Arabidopsis thaliana Nitrate reductase [NADH] 2 (NIA2)

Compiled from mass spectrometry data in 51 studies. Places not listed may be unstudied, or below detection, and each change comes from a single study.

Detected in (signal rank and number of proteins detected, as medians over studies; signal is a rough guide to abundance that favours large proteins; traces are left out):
- whole plant | #520 of 4600 (5 studies, 280 to 3400)
- shoot | #550 of 4400 (5 studies, 110 to 1300)
- rosette | #580 of 3100 (4 studies, 410 to 1000)
- seedling (Arabidopsis thaliana with Actinacidiphila cocklensis) | #600 of 2400 (1 study)
- seedling (Arabidopsis thaliana with Actinacidiphila bryophytorum) | #610 of 2400 (1 study)
- seedling | #820 of 4000 (15 studies, middle half 640 to 1100)
- leaf | #870 of 2800 (9 studies, middle half 560 to 1200)
- cultured cells | #1200 of 3500 (3 studies, 970 to 1800)
- root | #1800 of 6600 (5 studies, 460 to 4300)

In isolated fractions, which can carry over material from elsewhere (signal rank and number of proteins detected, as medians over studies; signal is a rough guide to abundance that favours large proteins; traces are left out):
- leaf, ammonium sulfate fraction | #260 of 1300 (1 study)
- cotyledon, soluble fraction | #320 of 1800 (1 study)
- leaf, membranes | #370 of 2000 (2 studies, 92 to 650)
- chloroplasts | #710 of 3700 (1 study)

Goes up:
- 24 h white light vs 0 h (etiolated) — whole seedlings of Arabidopsis thaliana Col-0 grown 3 days in the dark — 3.8x (n=3)
- 48 h white light vs 0 h (etiolated) — whole seedlings of Arabidopsis thaliana Col-0 grown 3 days in the dark — 4.3x (n=3)
- 72 h white light vs 0 h (etiolated) — whole seedlings of Arabidopsis thaliana Col-0 grown 3 days in the dark — 4.8x (n=3)
- 96 h white light vs 0 h (etiolated) — whole seedlings of Arabidopsis thaliana Col-0 grown 3 days in the dark — 5.3x (n=3)
- 48 h phosphate resupply vs continued phosphate starvation — shoots of Arabidopsis thaliana seedlings — 1.9x (n=4)

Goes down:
- simultaneous copper and iron deficiency vs control — rosette leaves of hydroponically grown Arabidopsis thaliana Col-0 plants — 1.5x (n=4)
- 10 mM KNO3 vs 1 mM KNO3, in Col-0 wild type — roots of 11-day-old Arabidopsis thaliana seedlings — 2.5x (n=4)
- 10 mM KNO3 vs 1 mM KNO3, in nlp7 mutant — roots of 11-day-old Arabidopsis thaliana seedlings — 1.7x (n=4)
- 10 mM KNO3 vs 1 mM KNO3, in anac mutant — roots of 11-day-old Arabidopsis thaliana seedlings — 3.2x (n=3)
- bpg2-2 mutant vs wild type — 3-day-old Arabidopsis thaliana seedlings — 2x (n=3)
- bpg2 mutant with heterozygous uS10c deletion vs wild type — 3-day-old Arabidopsis thaliana seedlings — 3.8x (n=3)
- snap33-1 mutant vs wild type — 12-day-old Arabidopsis thaliana seedlings — 1.5x (n=3)
- lincomycin vs untreated, in Col-0 — 6-day-old Arabidopsis thaliana Col-0 seedlings — 11x (n=3)
- lincomycin vs untreated, in gun1-102 mutant — 6-day-old Arabidopsis thaliana gun1-102 mutant seedlings — 7.9x (n=3)
- carbon starvation vs control with carbon — Arabidopsis thaliana Col-0 plants — 3.8x (n=4)
- nitrogen starvation vs control with nitrogen — Arabidopsis thaliana Col-0 plants — 1.8x (n=4)
- carbon starvation vs control with carbon, in atg5 knockout — Arabidopsis thaliana plants — 1.6x (n=4)
- nitrogen starvation vs control with nitrogen, in atg5 knockout — Arabidopsis thaliana plants — 3.6x (n=4); this study has 4 more such comparisons

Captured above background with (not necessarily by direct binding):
- M1-linked tetraubiquitin pull-down vs monoubiquitin — pull-downs from leaves of four-week-old Arabidopsis thaliana plants 24 h after spraying with 0.5 mM salicylic acid — 2.1x (n=3)
- AHA-labelled click enrichment vs no-AHA control — click-enriched newly synthesized proteins from Arabidopsis thaliana seedlings — 6.5x (n=4)

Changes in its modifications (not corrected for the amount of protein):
- K322 ubiquitination (K-ε-GG) (P11035): dexamethasone (10 µM, 6 h, VND7 induction) vs mock, in VND7-VP16-GR line — 10-day-old Arabidopsis thaliana seedlings — 2.5x lower (n=4)
- K662 ubiquitination (K-ε-GG) (P11035): dexamethasone (10 µM, 6 h, VND7 induction) vs mock, in VND7-VP16-GR line — 10-day-old Arabidopsis thaliana seedlings — 2.4x lower (n=4)